**Mus musculus Prkn, E3 ubiquitin-protein ligase parkin [Q9WVS6]**

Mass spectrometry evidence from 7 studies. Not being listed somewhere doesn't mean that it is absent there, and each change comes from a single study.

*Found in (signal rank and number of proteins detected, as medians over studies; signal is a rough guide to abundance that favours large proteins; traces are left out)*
rectus femoris muscle [#1300 of 2700 (1 study)]
skeletal muscle [#2000 of 3600 (1 study)]
heart [#2900 of 4600 (1 study)]
mini-oocytes [#3800 of 6000 (1 study)]
round spermatids [#4800 of 7000 (1 study)]
glomeruli [#6800 of 9700 (1 study)]

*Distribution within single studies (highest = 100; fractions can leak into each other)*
skeletal muscle 100, heart 68, subcutaneous white adipose tissue 44, gonadal adipose tissue 37

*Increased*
NP-40 soluble fraction of left ventricles of 14-17 week old mice; Rbm20 knockout vs wild type: 1.4× (n=4)

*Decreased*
brown adipose tissue of adult mice; germline Ucp1 knockout vs wild type: 2.1× (n=8)